**PGM2, Phosphoglucomutase 2 in Gallus gallus [A0A8V0YKL1]**

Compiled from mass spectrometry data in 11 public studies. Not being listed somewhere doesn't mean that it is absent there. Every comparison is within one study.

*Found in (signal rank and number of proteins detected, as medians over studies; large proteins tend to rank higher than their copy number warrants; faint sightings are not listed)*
* bursa of Fabricius (Gallus gallus with Reticuloendotheliosis virus)	no. 190 of 5600 (1 study)
* brain	no. 390 of 6300 (1 study)
* liver	no. 480 of 3300 (2 studies, 390 to 570)
* skeletal muscle	no. 460 of 1000 (1 study)
* midbrain	no. 1200 of 5800 (1 study)
* blood plasma	no. 450 of 660 (1 study)
* DT40 cells	no. 1300 of 5100 (2 studies, 1200 to 1400)
* chondrogenic micromass culture	no. 1500 of 5900 (1 study)
* embryonic fibroblasts	no. 1000 of 2300 (1 study)

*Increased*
* day 15 vs day 1 of chondrogenic culture [chondrogenic micromass cultures from chicken embryonic limb bud chondroprogenitor cells]: 2.7× (n=3)
* day 6 vs day 1 of chondrogenic culture [chondrogenic micromass cultures from chicken embryonic limb bud chondroprogenitor cells]: 2× (n=3)

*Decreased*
* resilient vs susceptible birds, 48 h after H7N1 HPAIV infection [blood plasma of Ross 308 broiler chickens]: 7.6× (n=2)

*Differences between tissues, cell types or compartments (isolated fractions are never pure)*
* migrasomes (collagen) vs cell body [Gallus gallus embryo cells]: 1.6× lower (n=3)